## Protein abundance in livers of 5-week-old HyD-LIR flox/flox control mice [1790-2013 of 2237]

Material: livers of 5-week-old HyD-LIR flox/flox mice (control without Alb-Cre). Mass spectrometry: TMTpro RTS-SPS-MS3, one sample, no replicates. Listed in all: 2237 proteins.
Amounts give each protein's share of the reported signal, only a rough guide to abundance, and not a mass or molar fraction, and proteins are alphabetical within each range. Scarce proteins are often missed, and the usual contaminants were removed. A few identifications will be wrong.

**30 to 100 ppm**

| Gene | Accession | Protein name |
| --- | --- | --- |
| Acacb | E9Q4Z2 | Acetyl-CoA carboxylase 2 |
| Acot9 | Q9R0X4 | Acyl-coenzyme A thioesterase 9, mitochondrial |
| Acsf3 | Q3URE1 | Malonate--CoA ligase ACSF3, mitochondrial |
| Adam10 | O35598 | Disintegrin and metalloproteinase domain-containing protein 10 |
| Adgrl2 | Q8JZZ7 | Adhesion G protein-coupled receptor L2 |
| Ak1 | Q9R0Y5 | Adenylate kinase isoenzyme 1 |
| Amt | Q8CFA2 | Aminomethyltransferase, mitochondrial |
| Ap2m1 | P84091 | AP-2 complex subunit mu |
| Apoh | Q01339 | Beta-2-glycoprotein 1 |
| Arap1 | Q4LDD4 | Arf-GAP with Rho-GAP domain, ANK repeat and PH domain-containing protein 1 |
| Arfgap2 | Q99K28 | ADP-ribosylation factor GTPase-activating protein 2 |
| Arhgef2 | Q60875 | Rho guanine nucleotide exchange factor 2 |
| Arhgef40 | Q3UPH7 | Rho guanine nucleotide exchange factor 40 |
| Atp6v1d | P57746 | V-type proton ATPase subunit D |
| Atxn2 | O70305 | Ataxin-2 |
| Basp1 | Q91XV3 | Brain acid soluble protein 1 |
| Bccip | Q9CWI3 | BRCA2 and CDKN1A-interacting protein |
| Bmp2k | Q91Z96 | BMP-2-inducible protein kinase |
| C9 | P06683 | Complement component C9 |
| Ca5a | P23589 | Carbonic anhydrase 5A, mitochondrial |
| Calcoco1 | Q8CGU1 | Calcium-binding and coiled-coil domain-containing protein 1 |
| Cbr3 | Q8K354 | Carbonyl reductase [NADPH] 3 |
| Ccdc22 | Q9JIG7 | Coiled-coil domain-containing protein 22 |
| Cd163 | Q2VLH6 | Scavenger receptor cysteine-rich type 1 protein M130 |
| Cemip2 | Q5FWI3 | Cell surface hyaluronidase |
| Cep170b | Q80U49 | Centrosomal protein of 170 kDa protein B |
| Ces1c | P23953 | Carboxylesterase 1C |
| Cfl2 | P45591 | Cofilin-2 |
| Chmp4b | Q9D8B3 | Charged multivesicular body protein 4b |
| Ckmt2 | Q6P8J7 | Creatine kinase S-type, mitochondrial |
| Cnbp | P53996 | CCHC-type zinc finger nucleic acid binding protein |
| Cnot2 | Q8C5L3 | CCR4-NOT transcription complex subunit 2 |
| Commd9 | Q8K2Q0 | COMM domain-containing protein 9 |
| Cradd | O88843 | Death domain-containing protein CRADD |
| Creld1 | Q91XD7 | Protein disulfide isomerase Creld1 |
| Creld2 | Q9CYA0 | Protein disulfide isomerase Creld2 |
| Csde1 | Q91W50 | Cold shock domain-containing protein E1 |
| Ctcf | Q61164 | Transcriptional repressor CTCF |
| Dab2 | P98078 | Disabled homolog 2 |
| Dars2 | Q8BIP0 | Aspartate--tRNA ligase, mitochondrial |
| Dennd10 | Q9D8N2 | DENN domain-containing protein 10 |
| Dip2b | Q3UH60 | Disco-interacting protein 2 homolog B |
| Dnah8 | Q91XQ0 | Dynein axonemal heavy chain 8 |
| Dnajb4 | Q9D832 | DnaJ homolog subfamily B member 4 |
| Dnajc8 | Q6NZB0 | DnaJ homolog subfamily C member 8 |
| Dock4 | P59764 | Dedicator of cytokinesis protein 4 |
| Dsc2 | P55292 | Desmocollin-2 |
| Edem3 | Q2HXL6 | ER degradation-enhancing alpha-mannosidase-like protein 3 |
| Ehmt1 | Q5DW34 | Histone-lysine N-methyltransferase EHMT1 |
| Eif4e2 | Q8BMB3 | Eukaryotic translation initiation factor 4E type 2 |
| Emilin1 | Q99K41 | EMILIN-1 |
| Erbin | Q80TH2 | Erbin |
| Etnppl | Q8BWU8 | Ethanolamine-phosphate phospho-lyase |
| Fabp5 | Q05816 | Fatty acid-binding protein 5 |
| Fads1 | Q920L1 | Acyl-CoA (8-3)-desaturase |
| Fbxw11 | Q5SRY7 | F-box/WD repeat-containing protein 11 |
| Fcgrt | Q61559 | IgG receptor FcRn large subunit p51 |
| Fhit | O89106 | Bis(5'-adenosyl)-triphosphatase |
| Fn3krp | Q8K274 | Ketosamine-3-kinase |
| Fnbp1l | Q8K012 | Formin-binding protein 1-like |
| Fscn1 | Q61553 | Fascin |
| Fxr2 | Q9WVR4 | RNA-binding protein FXR2 |
| Fyb1 | O35601 | FYN-binding protein 1 |
| G3bp2 | P97379 | Ras GTPase-activating protein-binding protein 2 |
| G6pdx | Q00612 | Glucose-6-phosphate 1-dehydrogenase X |
| Galk2 | Q68FH4 | N-acetylgalactosamine kinase |
| Gatd3 | Q9D172 | Glutamine amidotransferase-like class 1 domain-containing protein 3, mitochondrial |
| Gbp3 | Q61107 | Guanylate-binding protein 3 |
| Gfm2 | Q8R2Q4 | Ribosome-releasing factor 2, mitochondrial |
| Gipc2 | Q9Z2H7 | PDZ domain-containing protein GIPC2 |
| Git2 | Q9JLQ2 | ARF GTPase-activating protein GIT2 |
| Gmeb1 | Q9JL60 | Glucocorticoid modulatory element-binding protein 1 |
| Gnai3 | Q9DC51 | Guanine nucleotide-binding protein G(i) subunit alpha-3 |
| Gnpat | P98192 | Dihydroxyacetone phosphate acyltransferase |
| Golph3l | Q8R088 | Golgi phosphoprotein 3-like |
| Gpatch8 | A2A6A1 | G patch domain-containing protein 8 |
| Grb7 | Q03160 | Growth factor receptor-bound protein 7 |
| Gstm4 | Q8R5I6 | Glutathione S-transferase Mu 4 |
| Gstm6 | O35660 | Glutathione S-transferase Mu 6 |
| Gtf2e2 | Q9D902 | General transcription factor IIE subunit 2 |
| Hbb-y | P02104 | Hemoglobin subunit epsilon-Y2 |
| Hccs | P53702 | Holocytochrome c-type synthase |
| Hip1r | Q9JKY5 | Huntingtin-interacting protein 1-related protein |
| Hmgb1 | P63158 | High mobility group protein B1 |
| Hmgb3 | O54879 | High mobility group protein B3 |
| Hnrnpc | Q9Z204 | Heterogeneous nuclear ribonucleoproteins C1/C2 |
| Ifit1 | Q64282 | Antiviral innate immune response effector IFIT1 |
| Ipo5 | Q8BKC5 | Importin-5 |
| Ipo8 | Q7TMY7 | Importin-8 |
| Itgav | P43406 | Integrin alpha-V |
| Jup | Q02257 | Junction plakoglobin |
| Kdm1a | Q6ZQ88 | Lysine-specific histone demethylase 1A |
| Kdm6a | O70546 | Lysine-specific demethylase 6A |
| Keg1 | Q9DCY0 | Glycine N-acyltransferase-like protein Keg1 |
| Klkb1 | P26262 | Plasma kallikrein |
| Kpnb1 | P70168 | Importin subunit beta-1 |
| Krt7 | Q9DCV7 | Keratin, type II cytoskeletal 7 |
| Ktn1 | Q61595 | Kinectin |
| Kyat3 | Q71RI9 | Kynurenine--oxoglutarate transaminase 3 |
| Larp1 | Q6ZQ58 | La-related protein 1 |
| Lasp1 | Q61792 | LIM and SH3 domain protein 1 |
| Leo1 | Q5XJE5 | RNA polymerase-associated protein LEO1 |
| Lmnb2 | P21619 | Lamin-B2 |
| Lrrc41 | Q8K1C9 | Leucine-rich repeat-containing protein 41 |
| Lrsam1 | Q80ZI6 | E3 ubiquitin-protein ligase LRSAM1 |
| Lsp1 | P19973 | Lymphocyte-specific protein 1 |
| Map1b | P14873 | Microtubule-associated protein 1B |
| Mbl2 | P41317 | Mannose-binding protein C |
| Mif | P34884 | Macrophage migration inhibitory factor |
| Mmrn2 | A6H6E2 | Multimerin-2 |
| Mpp1 | P70290 | 55 kDa erythrocyte membrane protein |
| Mrpl19 | Q9D338 | Large ribosomal subunit protein bL19m |
| Mrpl22 | Q8BU88 | Large ribosomal subunit protein uL22m |
| Mrpl53 | Q9D1H8 | Large ribosomal subunit protein mL53 |
| Msra | Q9D6Y7 | Mitochondrial peptide methionine sulfoxide reductase |
| Msrb2 | Q78J03 | Methionine-R-sulfoxide reductase B2, mitochondrial |
| Mta2 | Q9R190 | Metastasis-associated protein MTA2 |
| Mtx1 | P47802 | Metaxin-1 |
| Mybbp1a | Q7TPV4 | Myb-binding protein 1A |
| Myh11 | O08638 | Myosin-11 |
| Myl11 | P97457 | Myosin regulatory light chain 11 |
| Myo9b | Q9QY06 | Unconventional myosin-IXb |
| Nae1 | Q8VBW6 | NEDD8-activating enzyme E1 regulatory subunit |
| Naip2 | Q9QUK4 | Baculoviral IAP repeat-containing protein 1b |
| Nap1l1 | P28656 | Nucleosome assembly protein 1-like 1 |
| Ndufb6 | Q3UIU2 | NADH dehydrogenase [ubiquinone] 1 beta subcomplex subunit 6 |
| Nfkbib | Q60778 | NF-kappa-B inhibitor beta |
| Nmt1 | O70310 | Glycylpeptide N-tetradecanoyltransferase 1 |
| Nptn | P97300 | Neuroplastin |
| Nr1h3 | Q9Z0Y9 | Oxysterols receptor LXR-alpha |
| Nr3c1 | P06537 | Glucocorticoid receptor |
| Nup35 | Q8R4R6 | Nucleoporin NUP35 |
| Oasl1 | Q8VI94 | 2'-5'-oligoadenylate synthase-like protein 1 |
| Oxnad1 | Q8VE38 | Oxidoreductase NAD-binding domain-containing protein 1 |
| Pacs2 | Q3V3Q7 | Phosphofurin acidic cluster sorting protein 2 |
| Pank3 | Q8R2W9 | Pantothenate kinase 3 |
| Pcbp1 | P60335 | Poly(rC)-binding protein 1 |
| Pdcd10 | Q8VE70 | Programmed cell death protein 10 |
| Pdlim1 | O70400 | PDZ and LIM domain protein 1 |
| Pdxdc1 | Q99K01 | Pyridoxal-dependent decarboxylase domain-containing protein 1 |
| Pgrmc1 | O55022 | Membrane-associated progesterone receptor component 1 |
| Phactr4 | Q501J7 | Phosphatase and actin regulator 4 |
| Phb1 | P67778 | Prohibitin 1 |
| Phpt1 | Q9DAK9 | 14 kDa phosphohistidine phosphatase |
| Pigr | O70570 | Polymeric immunoglobulin receptor |
| Pkn2 | Q8BWW9 | Serine/threonine-protein kinase N2 |
| Plek | Q9JHK5 | Pleckstrin |
| Plin4 | O88492 | Perilipin-4 |
| Pogz | Q8BZH4 | Pogo transposable element with ZNF domain |
| Ppfibp1 | Q8C8U0 | Liprin-beta-1 |
| Ppp1r10 | Q80W00 | Serine/threonine-protein phosphatase 1 regulatory subunit 10 |
| Ppp1r7 | Q3UM45 | Protein phosphatase 1 regulatory subunit 7 |
| Ppp4r2 | Q0VGB7 | Serine/threonine-protein phosphatase 4 regulatory subunit 2 |
| Prdx6 | O08709 | Peroxiredoxin-6 |
| Prkag1 | O54950 | 5'-AMP-activated protein kinase subunit gamma-1 |
| Prmt5 | Q8CIG8 | Protein arginine N-methyltransferase 5 |
| Prorsd1 | Q9D820 | Prolyl-tRNA synthetase associated domain-containing protein 1 |
| Prpf3 | Q922U1 | U4/U6 small nuclear ribonucleoprotein Prp3 |
| Prps2 | Q9CS42 | Ribose-phosphate pyrophosphokinase 2 |
| Prrc2a | Q7TSC1 | Protein PRRC2A |
| Psd3 | Q2PFD7 | PH and SEC7 domain-containing protein 3 |
| Psma2 | P49722 | Proteasome subunit alpha type-2 |
| Psmd3 | P14685 | 26S proteasome non-ATPase regulatory subunit 3 |
| Ptk2 | P34152 | Focal adhesion kinase 1 |
| Q8C3W1 | Q8C3W1 | Uncharacterized protein C1orf198 homolog |
| Q91V76 | Q91V76 | Ester hydrolase C11orf54 homolog |
| Q91Z58 | Q91Z58 | Uncharacterized protein C6orf132 homolog |
| Qsox2 | Q3TMX7 | Sulfhydryl oxidase 2 |
| Raver1 | Q9CW46 | Ribonucleoprotein PTB-binding 1 |
| Rbm14 | Q8C2Q3 | RNA-binding protein 14 |
| Rbm27 | Q5SFM8 | RNA-binding protein 27 |
| Rhpn2 | Q8BWR8 | Rhophilin-2 |
| Rpl32 | P62911 | Large ribosomal subunit protein eL32 |
| Rplp2 | P99027 | Large ribosomal subunit protein P2 |
| Rps23 | P62267 | Small ribosomal subunit protein uS12 |
| Rps6ka1 | P18653 | Ribosomal protein S6 kinase alpha-1 |
| S100a8 | P27005 | Protein S100-A8 |
| Samd9l | Q69Z37 | Sterile alpha motif domain-containing protein 9-like |
| Sec24a | Q3U2P1 | Protein transport protein Sec24A |
| Sec62 | Q8BU14 | Translocation protein SEC62 |
| Secisbp2l | Q6A098 | Selenocysteine insertion sequence-binding protein 2-like |
| Septin10 | Q8C650 | Septin-10 |
| Shank3 | Q4ACU6 | SH3 and multiple ankyrin repeat domains protein 3 |
| Shroom1 | Q5SX79 | Protein Shroom1 |
| Sipa1 | P46062 | Signal-induced proliferation-associated protein 1 |
| Sirt1 | Q923E4 | NAD-dependent protein deacetylase sirtuin-1 |
| Skt | A2AQ25 | Sickle tail protein |
| Slc25a12 | Q8BH59 | Electrogenic aspartate/glutamate antiporter SLC25A12, mitochondrial |
| Snx21 | Q3UR97 | Sorting nexin-21 |
| Snx6 | Q6P8X1 | Sorting nexin-6 |
| Son | Q9QX47 | Protein SON |
| Sorbs1 | Q62417 | Sorbin and SH3 domain-containing protein 1 |
| Sos1 | Q62245 | Son of sevenless homolog 1 |
| Spag9 | Q58A65 | C-Jun-amino-terminal kinase-interacting protein 4 |
| Srp68 | Q8BMA6 | Signal recognition particle subunit SRP68 |
| Srsf4 | Q8VE97 | Serine/arginine-rich splicing factor 4 |
| Stab1 | Q8R4Y4 | Stabilin-1 |
| Stxbp2 | Q64324 | Syntaxin-binding protein 2 |
| Supt16h | Q920B9 | FACT complex subunit SPT16 |
| Tax1bp1 | Q3UKC1 | Tax1-binding protein 1 homolog |
| Tpk1 | Q9R0M5 | Thiamine pyrophosphokinase 1 |
| Tpm1 | P58771 | Tropomyosin alpha-1 chain |
| Tubb6 | Q922F4 | Tubulin beta-6 chain |
| Tyw5 | A2RSX7 | tRNA wybutosine-synthesizing protein 5 |
| Uba3 | Q8C878 | NEDD8-activating enzyme E1 catalytic subunit |
| Ubqln1 | Q8R317 | Ubiquilin-1 |
| Usp14 | Q9JMA1 | Ubiquitin carboxyl-terminal hydrolase 14 |
| Usp19 | Q3UJD6 | Ubiquitin carboxyl-terminal hydrolase 19 |
| Usp6nl | Q80XC3 | USP6 N-terminal-like protein |
| Usp7 | Q6A4J8 | Ubiquitin carboxyl-terminal hydrolase 7 |
| Vps8 | Q0P5W1 | Vacuolar protein sorting-associated protein 8 homolog |
| Wbp11 | Q923D5 | WW domain-binding protein 11 |
| Wdfy1 | E9Q4P1 | WD repeat and FYVE domain-containing protein 1 |
| Wdr18 | Q4VBE8 | WD repeat-containing protein 18 |
| Wdr37 | Q8CBE3 | WD repeat-containing protein 37 |
| Wdr44 | Q6NVE8 | WD repeat-containing protein 44 |
| Wdr55 | Q9CX97 | WD repeat-containing protein 55 |
| Wdr77 | Q99J09 | Methylosome protein WDR77 |
| Wtap | Q9ER69 | Pre-mRNA-splicing regulator WTAP |
| Ywhab | Q9CQV8 | 14-3-3 protein beta/alpha |
| Zfyve1 | Q810J8 | Zinc finger FYVE domain-containing protein 1 |
| Zfyve21 | Q8VCM3 | Zinc finger FYVE domain-containing protein 21 |
| Zhx2 | Q8C0C0 | Zinc fingers and homeoboxes protein 2 |
| Znf207 | Q9JMD0 | BUB3-interacting and GLEBS motif-containing protein ZNF207 |